R107.2 (ATP-dependent (S)-NAD(P)H-hydrate dehydratase), Caenorhabditis elegans

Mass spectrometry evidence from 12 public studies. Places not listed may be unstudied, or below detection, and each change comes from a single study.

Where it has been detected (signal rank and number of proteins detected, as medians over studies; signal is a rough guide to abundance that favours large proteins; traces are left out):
dauer larva; no. 1500 of 3100 (1 study)
whole animal; no. 2600 of 5500 (2 studies, 2500 to 2600)
L4 larva; no. 3000 of 6000 (1 study)
whole body; no. 3200 of 5100 (4 studies, 2600 to 3900)
young adult; no. 3300 of 5400 (1 study)
whole organism; no. 3300 of 5100 (2 studies, 3200 to 3400)

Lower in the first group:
L3 larvae (exiting dauer) vs dauer larvae [whole daf-2(e1370) mutant Caenorhabditis elegans larvae]: 8.1× (n=3)
added Sip1 vs no added chaperone [soluble fraction of lysate from non-synchronized hsp-17 deletion Caenorhabditis elegans heated at 37 °C]: 1.6× (n=4)

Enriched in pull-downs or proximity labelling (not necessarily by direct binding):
Sip1 pull-down vs pre-immune serum control, at 20 °C [antiserum co-immunoprecipitations from lysate of mixed-stage Caenorhabditis elegans worms]: quantified only in Sip1 20 °C (n=3)
Hsp16.2 pull-down vs pre-immune serum control, at 20 °C [antiserum co-immunoprecipitations from lysate of mixed-stage Caenorhabditis elegans worms]: quantified only in Hsp16.2 20 °C (n=3)